# rnj Ribonuclease J in Clostridioides difficile

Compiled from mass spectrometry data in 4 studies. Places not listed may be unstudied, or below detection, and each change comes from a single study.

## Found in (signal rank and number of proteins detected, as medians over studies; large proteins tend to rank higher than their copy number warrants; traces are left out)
- cultured cells (Clostridioides difficile with Agathobacter rectalis) | rank 360 of 1700 (1 study)
- cultured cells | rank 460 of 1600 (3 studies, 380 to 470)

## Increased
- spores of Clostridioides difficile 630 vs vegetative cells of Clostridioides difficile 630 grown in culture; spores vs vegetative cells: 5.7-fold (n=3)